== VIT_17s0000g05820, UBC core domain-containing protein, Vitis vinifera ==

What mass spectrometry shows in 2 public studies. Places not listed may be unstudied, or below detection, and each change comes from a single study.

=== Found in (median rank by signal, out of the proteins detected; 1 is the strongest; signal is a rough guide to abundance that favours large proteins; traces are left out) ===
leaf petiole (Vitis vinifera with Grapevine red blotch virus) [#1200 of 4000 (1 study)]
leaf petiole [#1300 of 3900 (1 study)]

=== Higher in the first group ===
veraison vs pre-veraison [berry mesocarp of Niagara Rosada grapevine]: 2.6× (n=3)
post-veraison vs pre-veraison [berry mesocarp of Niagara Rosada grapevine]: 4.2× (n=3)
post-veraison vs veraison [berry mesocarp of Niagara Rosada grapevine]: 1.6× (n=3)